## Espn (Espin) in Mus musculus

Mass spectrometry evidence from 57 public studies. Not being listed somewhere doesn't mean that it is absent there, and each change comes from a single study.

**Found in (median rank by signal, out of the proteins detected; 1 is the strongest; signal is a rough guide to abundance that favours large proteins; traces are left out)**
orthotopic ovarian tumor	rank 140 of 930 (1 study)
intestine	rank 870 of 7600 (3 studies, 410 to 1000)
testis	rank 980 of 5900 (7 studies, 470 to 2400)
sperm	rank 1200 of 4200 (1 study)
mast cells	rank 1600 of 6600 (1 study)
Th17 cells	rank 1700 of 4600 (2 studies, 960 to 2400)
small intestine epithelium	rank 1700 of 4200 (2 studies, 740 to 2600)
lens	rank 1600 of 3200 (1 study)
intestinal crypts	rank 2000 of 4100 (1 study)
jejunum	rank 2400 of 5400 (3 studies, 990 to 4300)
T cells	rank 3000 of 7400 (1 study)
ileum	rank 2900 of 6100 (1 study)
colon	rank 3100 of 6800 (2 studies, 2200 to 4100)
round spermatids	rank 2800 of 5200 (1 study)
retina	rank 2700 of 4800 (5 studies, 650 to 2900)
NIH-3T3 cells	rank 3200 of 5700 (1 study)
kidney tubules	rank 3300 of 6100 (2 studies, 3000 to 3700)
γδT17 cells	rank 3400 of 6100 (1 study)
cecum	rank 2900 of 4200 (1 study)
cytotoxic T cells	rank 3700 of 6800 (2 studies, 3300 to 4100)
intestinal epithelial cells	rank 3900 of 7300 (1 study)
colon epithelial cells	rank 3500 of 5800 (2 studies, 2900 to 4000)
B16 cells	rank 3500 of 5600 (1 study)
glomerulus	rank 4200 of 7200 (2 studies, 3500 to 4900)
kidney	rank 4300 of 7400 (7 studies, 440 to 5200)
proximal colon	rank 4000 of 5900 (1 study)
Th2 cells	rank 4400 of 7100 (1 study)
lymph node T cells	rank 4600 of 7000 (1 study)

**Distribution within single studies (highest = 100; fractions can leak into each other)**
kidney 100, liver 21, brain 20

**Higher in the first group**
mouse CD8 T cells activated and expanded in culture for 8 days; Dot1l knockout vs wild type: 3-fold (n=4)
mouse CD8 T cells activated and expanded in culture for 8 days; SGC-0946 vs DMSO: quantified only in SGC-0946 (n=4)
activated CD8+ T cells isolated from spleen and lymph nodes of mice; D-alpha-hydroxybutyrate vs control: quantified only in DAHB (n=3)
kidney of C57BL/6J mice; 4 weeks vs 1 week of age: 2.4-fold (n=10)
livers of adult female mice after 24 h fasting; hepatocyte Tsc1 knockout vs wild type: 3.5-fold (n=4)
livers of adult female mice after 24 h fasting; hepatocyte Tsc1 knockout with RagA GTP vs wild type: 3.1-fold (n=4)
sorted male germ cells from mouse testis; round spermatids vs late diplotene spermatocytes: 1.7-fold (n=3)
sorted male germ cells from mouse testis; zygotene vs leptotene spermatocytes: 1.9-fold (n=3)
sorted male germ cells from mouse testis; early pachytene vs zygotene spermatocytes: 1.6-fold (n=3)

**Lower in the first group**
primary CD4+ T cells from mice transduced with an empty vector; CD3/CD28 activation for 24 h vs non-stimulated, empty vector: 3.6-fold (n=4)
primary CD4+ T cells from mice transduced with an empty vector; CD3/CD28 activation for 48 h vs non-stimulated, empty vector: 6.3-fold (n=4)
EpCAM+ colonic epithelial cells sorted from distal colon of C57BL/6 mice; wild-type C. rodentium-attached cells (6 dpi) vs uninfected: 4.1-fold (n=3)
EpCAM+ colonic epithelial cells sorted from distal colon of C57BL/6 mice; CRM12 C. rodentium-attached cells (6 dpi) vs uninfected: 4.2-fold (n=3)
in vitro activated cytotoxic T lymphocytes from mouse, maintained in IL-2; Usp30 knockout vs wild type, both restimulated with anti-CD3 for 4.5 h: 1.7-fold (n=4)
distal colon of mice; treated vs untreated: 2-fold (n=8)
whole lenses of postnatal day 1 C57BL/6J mice vs whole lenses of embryonic day 15.5 C57BL/6J mice; postnatal day 1 vs embryonic day 15.5, wild type: 1.4-fold (n=3)
murine T cells; IRE1 knockout vs wild type: 1.8-fold (n=3)
in vitro differentiated Th17 T cells from mouse; Stat3 S727 mutant vs wild type: 3.6-fold (n=4)

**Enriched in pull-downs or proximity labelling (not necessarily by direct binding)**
anti-GFP pull-downs from mouse CAD cells; IRSp53-GFP pull-down vs GFP alone, both untreated: quantified only in IRSp53 untreated (n=5)

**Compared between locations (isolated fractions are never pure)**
Mus musculus; kidney vs brain: 4.9-fold higher (n=2)